Title: LIM and SH3 domain protein Lasp (Lasp), Drosophila melanogaster

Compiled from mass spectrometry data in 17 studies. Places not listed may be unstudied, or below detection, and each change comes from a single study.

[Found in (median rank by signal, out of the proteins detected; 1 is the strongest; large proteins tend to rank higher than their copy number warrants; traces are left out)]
testis; rank 570 of 5700 (1 study)
S2 cells; rank 460 of 1400 (1 study)
S2 cells (Drosophila melanogaster with Cricket paralysis virus); rank 480 of 1400 (1 study)
head; rank 1000 of 4600 (4 studies, 420 to 1700)
S2R+ cells; rank 1100 of 4200 (1 study)
whole body; rank 1400 of 4900 (2 studies, 1300 to 1500)
preblastoderm embryo extract; rank 1400 of 2500 (1 study)
prepupa; rank 2600 of 6900 (1 study)
larva; rank 2800 of 5100 (2 studies, 2100 to 3400)

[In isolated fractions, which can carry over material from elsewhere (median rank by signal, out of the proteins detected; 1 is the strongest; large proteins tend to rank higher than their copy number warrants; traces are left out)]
ovarian somatic cells, chromatin; rank 110 of 690 (1 study)
L2-4 cells, soluble nuclear extract; rank 440 of 3800 (1 study)
L2-4 cells, chromatin; rank 730 of 3400 (1 study)
L2-4 cells, membranes; rank 1100 of 3900 (1 study)

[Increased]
fat body of third instar Drosophila melanogaster larvae | POLγ exonuclease-deficient mtDNA mutator vs tamas wild-type control | 1.6× (n=4)
dissected guts of adult female Drosophila melanogaster | P. entomophila infection (16 h) vs uninfected | 2.3× (n=5)
Drosophila S2R+ cells | Fl(2)d knockdown vs lacZ control knockdown | 2.5× (n=4)
Drosophila S2R+ cells | Virilizer knockdown vs lacZ control knockdown | 1.8× (n=4)

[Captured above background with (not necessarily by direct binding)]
streptavidin pull-downs of biotinylated proteins from Drosophila S2 cells | dSTING-MiniTurbo pull-down vs EGFP control | 3.1× (n=6)
anti-GFP pull-downs from salivary glands of third instar Drosophila melanogaster larvae | MIM-Emerald pull-down vs yw control pull-down | 4.3× (n=4)
streptavidin pull-downs from testes lysates of Drosophila expressing GFP nanobody-TurboID | Cmb:GFP with GFP nanobody-TurboID vs flies without Cmb:GFP | quantified only in Cmb:GFP (n=3)